# Mus musculus Akap2 (A-kinase anchor protein 2)

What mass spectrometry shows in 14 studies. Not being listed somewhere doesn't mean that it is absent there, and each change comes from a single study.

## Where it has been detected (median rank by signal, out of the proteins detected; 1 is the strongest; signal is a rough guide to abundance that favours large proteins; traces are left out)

liver sinusoidal endothelial cells — rank 430 of 6500 (1 study)
lens fiber cells — rank 480 of 2300 (1 study)
tendon — rank 490 of 2300 (1 study)
kidney (Mus musculus with Mouse kidney parvovirus) — rank 1100 of 2100 (1 study)
ML-1 cells — rank 2800 of 7000 (1 study)
paw skin — rank 3200 of 6900 (2 studies, 2800 to 3500)
dorsal root ganglion — rank 3800 of 8800 (2 studies, 3800 to 3900)
sciatic nerve — rank 3500 of 7000 (3 studies, 1900 to 3500)

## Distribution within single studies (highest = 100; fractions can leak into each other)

cerebellum 100, striatum 73, tectum 66, septum 43, down to frontal cortex 22

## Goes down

oxaliplatin (50 uM, 48 h) vs vehicle [cultured dorsal root ganglion explants of adult wild-type mice]: 1.6-fold (n=4)

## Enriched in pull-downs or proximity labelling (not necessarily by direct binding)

EED pull-down from wild-type vs Eed knockout cells [anti-EED pull-downs from mouse trophoblast stem cells]: 3.2-fold (n=3)

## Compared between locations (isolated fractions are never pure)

cerebellum vs frontal cortex [Mus musculus]: 4.1-fold higher (n=8)
dorsal spinal cord vs dorsal root ganglia [Mus musculus]: 1.8-fold higher (n=6)

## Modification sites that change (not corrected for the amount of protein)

S1012 phosphorylation (F7AA26): 450 mOsm/l medium vs 350 mOsm/l control, both at 37 °C [quiescent primary lung fibroblasts from mice, grown to confluence in culture]: 1.7-fold higher (n=2)
S1043 phosphorylation (F7AA26): 450 mOsm/l medium vs 350 mOsm/l control, both at 37 °C [quiescent primary lung fibroblasts from mice, grown to confluence in culture]: 1.3-fold higher (n=2)
S692 phosphorylation (A2API8): 72 h of epiblast-like cell induction vs untreated [mouse embryonic stem cells (E14TG2a) differentiated towards epiblast-like cells]: 6.9-fold lower (n=4)
S984 phosphorylation (F7AA26): insulin stimulation vs no insulin, both untreated [3T3-L1 adipocytes differentiated in culture from fibroblasts]: 1.6-fold higher (n=4)